# Pseudomonas aeruginosa PA3804 HTH cro/C1-type domain-containing protein

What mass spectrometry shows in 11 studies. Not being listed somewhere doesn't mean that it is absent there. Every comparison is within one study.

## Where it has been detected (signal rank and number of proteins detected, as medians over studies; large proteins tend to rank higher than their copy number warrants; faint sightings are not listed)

- cultured cells (Pseudomonas aeruginosa with Pseudomonas phage phiKZ)	rank 700 of 3000 (2 studies, 700 to 710)
- cultured cells	rank 720 of 2800 (9 studies, middle half 690 to 1000)
- cultured cells (Pseudomonas aeruginosa with Pseudomonas phage WCHPA-P1)	rank 950 of 3400 (1 study)
- intracellular in epithelial cells (Pseudomonas aeruginosa with Homo sapiens)	rank 1200 of 4200 (1 study)

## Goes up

- carbenicillin (4 h) vs untreated 4 h control, in Pseudomonas aeruginosa clinical isolate LESB58 grown in cation-adjusted Mueller-Hinton broth: 2.1x (n=4)